## MACC1 Metastasis-associated in colon cancer protein 1 in Homo sapiens [Q6ZN28]

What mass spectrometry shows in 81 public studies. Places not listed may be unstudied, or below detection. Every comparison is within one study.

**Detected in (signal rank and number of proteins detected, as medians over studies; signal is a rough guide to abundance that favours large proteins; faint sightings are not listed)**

- SW1463 cells | #650 of 8600 (1 study)
- SU.86.86 cells | #1100 of 7900 (1 study)
- JJN-3 cells | #1400 of 8400 (1 study)
- intestinal epithelial cell monolayers | #1300 of 5500 (1 study)
- LS1034 cells | #1900 of 7900 (1 study)
- low-grade serous ovarian cancer cells | #1400 of 3400 (1 study)
- organotypic epidermis | #2000 of 6700 (1 study)
- Calu-3 cells (Homo sapiens with Severe acute respiratory syndrome coronavirus 2) | #2300 of 7400 (4 studies, 1100 to 3400)
- bronchial epithelial cells (Homo sapiens with Severe acute respiratory syndrome coronavirus 2) | #2400 of 5400 (1 study)
- enteroids | #2700 of 6300 (1 study)
- colorectal cancer organoids | #2800 of 6300 (2 studies, 2400 to 3300)
- intestinal organoid monolayers (Homo sapiens with microbial community) | #2800 of 6300 (1 study)
- NIH:OVCAR-3 cells | #2500 of 4900 (1 study)
- bronchial epithelial cells (Homo sapiens with Severe acute respiratory syndrome-related coronavirus) | #2700 of 5400 (1 study)
- low-grade serous ovarian carcinoma cell lines | #2700 of 5500 (1 study)
- MIA PaCa-2 cells | #3500 of 8600 (1 study)
- KBM-7 cells | #3300 of 7500 (1 study)
- SW620 cells | #3100 of 6800 (3 studies, 1900 to 3400)
- 2-cell embryo | #3000 of 6100 (1 study)
- germinal vesicle oocytes | #3100 of 6000 (1 study)
- SW480 and SW620 cells | #2500 of 3700 (1 study)
- OE33 cells | #2800 of 4600 (2 studies, 1900 to 3800)
- Calu-3 cells | #3600 of 7400 (2 studies, 3400 to 3900)
- LP-1 cells | #3900 of 8100 (1 study)
- SNU-C5 cells (Homo sapiens with Escherichia coli) | #4200 of 9100 (1 study)
- luminal progenitor cells | #3400 of 5800 (1 study)
- Caco-2 cells (Homo sapiens with Severe acute respiratory syndrome coronavirus 2) | #3500 of 6300 (2 studies, 3000 to 4100)
- EBC-1 cells | #3800 of 7100 (1 study)
- GP2d cells | #3700 of 6700 (1 study)
- SNU-C5 cells | #4000 of 8000 (1 study)
- KM12SM cells | #3700 of 6700 (1 study)
- BT-474 cells | #4100 of 7700 (2 studies, 2600 to 5500)
- bronchial epithelial cells | #3400 of 5500 (1 study)
- jejunal enteroids | #3800 of 6700 (1 study)
- K562 cells | #4000 of 7100 (6 studies, 1500 to 5600)
- DLD-1 cells | #4300 of 8100 (2 studies, 4000 to 4500)
- patient-derived tumoroids | #3900 of 6600 (1 study)
- HPAC cells | #3800 of 6100 (1 study)
- SK-BR-3 cells | #3600 of 5600 (1 study)
- prostate cancer organoids | #4100 of 7100 (1 study)
- HaCaT cells (Homo sapiens with Human alphaherpesvirus 1) | #3700 of 5800 (1 study)
- Caco-2 cells | #4200 of 7400 (1 study)
- skin organoid epidermis | #4100 of 7100 (1 study)
- SW480 cells | #4300 of 7400 (2 studies, 4000 to 4500)
- KM12C cells | #4100 of 6800 (1 study)
- LS180 cells | #5200 of 11000 (1 study)
- MDA-MB-468 cells | #4600 of 8200 (2 studies, 3000 to 6200)
- AGS cells | #4100 of 6400 (2 studies, 2900 to 5300)
- HaCaT cells | #4700 of 8400 (3 studies, 3400 to 4800)
- MM.1S cells | #4700 of 8300 (1 study)
- H460 cells | #4200 of 6500 (1 study)
- A431 cells | #4700 of 7900 (1 study)
- kidney | #4300 of 6400 (1 study)
- HT-29 cells | #5400 of 9400 (2 studies, 5300 to 5400)
- NCI-H929 cells | #5200 of 8500 (1 study)
- colorectal tumor | #5200 of 8000 (2 studies, 4200 to 6300)
- OPM-2 cells | #5700 of 8100 (1 study)
- NCI-H660 cells | #6300 of 9500 (1 study)

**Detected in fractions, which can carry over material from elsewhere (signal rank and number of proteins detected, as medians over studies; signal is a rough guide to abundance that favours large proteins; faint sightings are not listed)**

- amniotic fluid, extracellular vesicles | #540 of 3400 (1 study)
- MCF10A cells, extracellular vesicles | #530 of 2100 (1 study)

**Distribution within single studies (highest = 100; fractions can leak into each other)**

- pancreas cancer cell lines 100, upper aerodigestive tract cancer cell lines 96, large intestine cancer cell lines 82, stomach cancer cell lines 77, down to pleura cancer cell lines 18
- HCC1954 cells 100, HCC70 cells 86, HCC1937 cells 37, SK-BR-3 cells 32, down to BT-549 cells 17
- SUM149PT cells 100, HCC1419 cells 100, T47D cells 64, BT-20 cells 56, down to MDA-MB-157 cells 34
- CCRF-SB cells 100, COG-LL-356h cells 86, TANOUE cells 57, MOLT-13 cells 39, down to DND-41 cells 3
- SU.86.86 cells 100, TT cells 4, KYSE-270 cells 3
- fractions of DiFi cells: extracellular vesicles 100, heavy extracellular vesicles 13

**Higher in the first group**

- primary B cells isolated from human peripheral blood and cultured | EBV infection (2 days) vs uninfected | 1.5-fold (n=3)
- primary B cells isolated from human peripheral blood and cultured | EBV infection (4 days) vs uninfected | 1.9-fold (n=3)
- primary B cells isolated from human peripheral blood and cultured | EBV infection (7 days) vs uninfected | 2.3-fold (n=3)
- primary B cells isolated from human peripheral blood and cultured | EBV infection (14 days) vs uninfected | 3-fold (n=3)
- primary B cells isolated from human peripheral blood and cultured | EBV infection (28 days) vs uninfected | 3.4-fold (n=3)
- primary normal human bronchial epithelial cells (NHBE) grown in culture | SARS-CoV infection vs mock, both vehicle-treated | 1.9-fold (n=6)
- primary normal human bronchial epithelial cells (NHBE) grown in culture | SARS-CoV-2 infection vs mock, both vehicle-treated | 2.5-fold (n=6)
- human Calu-3 cells | SARS-CoV-2 infection (24 h) vs mock | 1.4-fold (n=3)
- conditioned medium of human DiFi colorectal cancer cells | 3D bioreactor vs 2D plate culture, exomeres | quantified only in Exomere 3D (n=3)
- microdissected parenchymal regions of pancreas from pancreatic ductal adenocarcinoma patients | neoplastic parenchyma vs histologically healthy acinar parenchyma | 3.6-fold (n=9)
- human induced pluripotent stem cells differentiated into keratinocytes in culture | day 17 of differentiation vs day 0 | 1.9-fold (n=5)
- human SW620 colorectal adenocarcinoma cells vs human SW480 colorectal adenocarcinoma cells | SW620 vs SW480 cells | 1.7-fold (n=3)

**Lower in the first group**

- human 22Rv1 prostate cancer cells vs human RWPE-1 benign prostate epithelial cells | 22Rv1 prostate cancer cells vs benign RWPE-1 cells, both in MEM | quantified only in RWPE-1 MEM (n=3)
- extracellular vesicles isolated from human amniotic fluid | term vs second trimester gestation | 3.1-fold (n=6)
- primary normal human bronchial epithelial cells (NHBE) grown in culture | DZNep vs vehicle, SARS-CoV-2 infected | 1.9-fold (n=6)
- cultured human cells | covalent PIN1 inhibitor CL41 vs DMSO | 1.6-fold (n=2)
- cultured human cells | covalent PIN1 inhibitor CL71 vs DMSO | 1.6-fold (n=2)
- human Daoy medulloblastoma cells | LIN28B siRNA vs non-targeting control siRNA | 4.5-fold (n=3)
- human HCC827 lung adenocarcinoma cells | gefitinib-resistant HCC827/GR vs parental HCC827 | quantified only in HCC827 parental (n=3)
- H9 human embryonic stem cells differentiating into induced neurons by NGN2 induction | day 1 vs day 0 of neuronal differentiation | 1.5-fold (n=2)
- H9 human embryonic stem cells differentiating into induced neurons by NGN2 induction | day 2 vs day 0 of neuronal differentiation | 2-fold (n=2)
- H9 human embryonic stem cells differentiating into induced neurons by NGN2 induction | day 4 vs day 0 of neuronal differentiation | 1.9-fold (n=2)
- H9 human embryonic stem cells differentiating into induced neurons by NGN2 induction | day 6 vs day 0 of neuronal differentiation | 1.8-fold (n=2); this study has 3 more such comparisons
- human induced pluripotent stem cells differentiated into keratinocytes in culture | passage 0 vs day 17 of differentiation | quantified only in Day 17 (n=5)
- human LNCaP prostate cancer cells vs human RWPE-1 benign prostate epithelial cells | LNCaP prostate cancer cells vs benign RWPE-1 cells, both in MEM | quantified only in RWPE-1 MEM (n=3)
- early-stage non-small cell lung cancer tumours | squamous cell carcinoma vs adenocarcinoma | 1.8-fold (n=32)
- early-stage non-small cell lung cancer tumours | large cell carcinoma vs adenocarcinoma | 1.6-fold (n=22)
- early-stage non-small cell lung cancer tumours | large cell neuroendocrine carcinoma vs adenocarcinoma | 1.9-fold (n=10)
- human PC3 prostate cancer cells vs human RWPE-1 benign prostate epithelial cells | PC3 prostate cancer cells vs benign RWPE-1 cells, both in MEM | quantified only in RWPE-1 MEM (n=3)
- human RWPE-1 benign prostate epithelial cells | KSFM vs MEM culture medium in RWPE-1 cells | 2-fold (n=3)

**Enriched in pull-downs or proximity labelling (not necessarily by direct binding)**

- streptavidin pull-downs from human RPMI8226 cells expressing TurboID-CSN5 | TurboID-CSN5 with biotin vs without biotin | quantified only in biotin (n=3)

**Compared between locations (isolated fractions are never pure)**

- conditioned medium of human DiFi colorectal cancer cells | exomeres vs extracellular vesicle pellet, 2D culture | quantified only in EV pellet 2D (n=3)
- conditioned medium of human DiFi colorectal cancer cells | supermeres vs extracellular vesicle pellet, 2D culture | quantified only in EV pellet 2D (n=3)
- conditioned medium of human DiFi colorectal cancer cells | supermeres vs extracellular vesicle pellet, 3D culture | quantified only in EV pellet 3D (n=3)
- conditioned medium of human DiFi colorectal cancer cells grown in a 3D hollow-fiber bioreactor | non-vesicular fraction vs small EVs | quantified only in Small EVs (n=4)
- Homo sapiens | KURAMOCHI vs NIHOVCAR3 cells | quantified only in NIHOVCAR3 (n=6)
- human SW620 colorectal cancer cells | small extracellular vesicles vs cell lysate | 2.1-fold higher (n=3)
- human SW620 colorectal cancer cells | large extracellular vesicles vs cell lysate | 2.7-fold higher (n=3)

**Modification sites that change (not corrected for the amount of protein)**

- S112 phosphorylation (Q6ZN28): washed blood platelets from healthy adult volunteers | CRP-XL (10 µg/ml, 5 min) vs resting | 1.6-fold lower (n=5)
- S112 phosphorylation (Q6ZN28): human OVCAR5 ovarian cancer cells | cisplatin for 24 h vs untreated, V5 control cells | 3.9-fold higher (n=4)
- S112 and/or S116 phosphorylation (Q6ZN28): human OE19 oesophageal adenocarcinoma cells | lapatinib (24 h) vs DMSO | 1.9-fold higher (n=3)
- S115 phosphorylation (Q6ZN28): human OVCAR5 ovarian cancer cells | cisplatin for 24 h vs untreated, V5 control cells | 2.7-fold higher (n=4)
- S115 phosphorylation (Q6ZN28): human OVCAR5 ovarian cancer cells | cisplatin for 24 h vs untreated, V5-CT45 cells | 3.8-fold higher (n=4)
- S115 phosphorylation (Q6ZN28): orthotopic xenograft tumours of human HPAF-II pancreatic cancer cells in NSG mice | ETC-159 (56 h) vs vehicle | 1.6-fold higher (n=5)
- S116 phosphorylation (Q6ZN28): human OVCAR5 ovarian cancer cells | cisplatin for 24 h vs untreated, V5 control cells | 2.7-fold higher (n=4)
- S116 phosphorylation (Q6ZN28): human OVCAR5 ovarian cancer cells | cisplatin for 24 h vs untreated, V5-CT45 cells | 4.8-fold higher (n=4)
- S116 phosphorylation (Q6ZN28): orthotopic xenograft tumours of human HPAF-II pancreatic cancer cells in NSG mice | ETC-159 (56 h) vs vehicle | 1.6-fold higher (n=5)
- S19 phosphorylation (Q6ZN28): human DLD-1 cells | 10% serum (10 min) vs untreated | 1.7-fold lower (n=4)
- S19 phosphorylation (Q6ZN28): human HaCaT cells | 10% serum (10 min) vs untreated | 1.8-fold lower (n=4)
- S191 phosphorylation (Q6ZN28): human DLD-1 cells | 10% serum (10 min) vs untreated | 1.9-fold lower (n=4)
- S191 phosphorylation (Q6ZN28): human HaCaT cells | 10% serum (10 min) vs untreated | 1.5-fold lower (n=4)
- S34 phosphorylation (Q6ZN28): human DLD-1 cells | 10% serum (10 min) vs untreated | 2.5-fold lower (n=4)
- S34 phosphorylation (Q6ZN28): human HaCaT cells | 10% serum (10 min) vs untreated | 3.4-fold lower (n=4)
- S515 phosphorylation (Q6ZN28): human BL-2 Burkitt lymphoma cells | 30 min anti-IgM stimulation vs unstimulated, both with DMSO solvent | 2.5-fold higher (n=2)
- S533 phosphorylation (Q6ZN28): human NCI-H358 lung cancer cells | MRTX1257 (24 h) vs DMSO | 2.4-fold lower (n=4)
- S533 phosphorylation (Q6ZN28): human HaCaT cells | 10% serum (10 min) vs untreated | 3.5-fold higher (n=4)
- S74 phosphorylation (Q6ZN28): human HaCaT cells | 10% serum (10 min) vs untreated | 2.3-fold lower (n=4)
- S74 phosphorylation (Q6ZN28): human pancreatic islets from an organ donor | GLP-1 (100 nM) vs buffer with 10 mM glucose | 3.3-fold lower (n=4)
- S94 phosphorylation (Q6ZN28): human BL-2 Burkitt lymphoma cells | 30 min anti-IgM stimulation vs unstimulated, both with DMSO solvent | 2.2-fold higher (n=2)